**Rattus norvegicus Monoacylglycerol lipase ABHD6 (Abhd6)**

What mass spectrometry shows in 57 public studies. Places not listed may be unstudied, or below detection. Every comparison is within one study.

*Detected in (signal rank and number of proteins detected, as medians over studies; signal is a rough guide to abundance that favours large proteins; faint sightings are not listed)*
• spinal cord	no. 1000 of 6200 (3 studies, 780 to 1000)
• Sertoli cells	no. 950 of 4400 (1 study)
• lateral septum	no. 1100 of 3800 (1 study)
• PC12 cells	no. 1400 of 3600 (1 study)
• cerebral cortex	no. 1400 of 3900 (1 study)
• medial prefrontal cortex	no. 1800 of 4500 (1 study)
• cortical neurons	no. 1800 of 4700 (1 study)
• cultured neuronal cells	no. 2200 of 6300 (1 study)
• INS-1 832/13 cells	no. 1600 of 3200 (1 study)
• brain	no. 1700 of 3500 (5 studies, 1300 to 3100)
• hippocampus	no. 2300 of 5600 (5 studies, 1600 to 2800)
• INS-1E cells	no. 3100 of 10000 (1 study)
• testis	no. 1900 of 3000 (4 studies, 1500 to 3500)
• atrial cardiomyocytes	no. 2300 of 4400 (1 study)
• medial amygdala	no. 2300 of 4500 (1 study)
• spermatocytes	no. 2300 of 4300 (1 study)
• liver	no. 2200 of 3800 (4 studies, 1300 to 3900)
• glomerulus	no. 2800 of 6200 (1 study)
• prostate	no. 2300 of 3900 (1 study)
• INS-1 cells	no. 2700 of 5000 (1 study)
• neurointermediate lobe of pituitary	no. 3300 of 7400 (2 studies, 3100 to 3500)
• thymus	no. 2400 of 3800 (1 study)
• cerebellar white matter	no. 2700 of 4900 (1 study)
• neocortex	no. 2200 of 3300 (1 study)
• frontal cortex	no. 3000 of 5800 (2 studies, 2800 to 3100)
• trigeminal ganglion	no. 2700 of 4800 (1 study)
• bone marrow mesenchymal stromal cells	no. 3400 of 7300 (1 study)
• cerebellum molecular layer	no. 3000 of 5100 (1 study)
• kidney tubules	no. 3300 of 5900 (1 study)
• submandibular gland	no. 3000 of 4700 (1 study)
• cardiomyocytes	no. 3700 of 5500 (1 study)
• right atrium	no. 3900 of 5700 (1 study)
• heart primordium	no. 4600 of 7200 (1 study)
• heart	no. 4400 of 6700 (1 study)
• kidney	no. 4800 of 7600 (2 studies, 4700 to 4900)
• primitive heart tube	no. 4800 of 7100 (1 study)

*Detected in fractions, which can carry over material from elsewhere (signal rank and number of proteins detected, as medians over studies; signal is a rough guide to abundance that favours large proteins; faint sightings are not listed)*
• cultured neurons, membranes	no. 540 of 2300 (1 study)
• L6 myoblasts, membranes	no. 1200 of 6200 (1 study)
• INS-1E cells, membranes	no. 1500 of 9300 (1 study)
• brain, synaptic vesicles	no. 950 of 3200 (1 study)
• hippocampus, synaptoneurosomes	no. 1100 of 3800 (1 study)
• liver, microsomes	no. 1500 of 5400 (1 study)

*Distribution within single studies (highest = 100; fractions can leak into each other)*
• fractions of INS-1E cells: membranes 100, whole 38, nucleus 14

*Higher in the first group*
• ZSF1 obese HFpEF vs WKY control — liver of rats — 1.9× (n=5)

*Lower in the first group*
• angiotumoroid (tumor cells plus microvascular fragments) vs tumor cell spheroid — angiotumoroids of primary rat breast tumor cells co-cultured with adipose-derived microvascular fragments in low-attachment culture vs spheroids of primary rat breast tumor cells grown in low-attachment culture — 1.5× (n=4)
• iE-DAP (24 h) vs untreated — rat alveolar macrophage NR8383 cells — 1.6× (n=4)

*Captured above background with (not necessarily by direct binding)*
• Flag-TSC22D1 pull-down vs Flag vector control, both at 2 mM glucose — anti-FLAG pull-downs from rat INS-1E cells transfected with Flag-TSC22D1 or empty Flag vector vs anti-FLAG pull-downs from rat INS-1E cells transfected with empty Flag vector — 2.6× (n=3)

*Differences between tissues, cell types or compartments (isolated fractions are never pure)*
• membrane fraction vs total lysate — Rattus norvegicus INS-1E cells — 2.1× higher (n=3)
• nucleus vs total lysate — Rattus norvegicus INS-1E cells — 2.7× lower (n=3)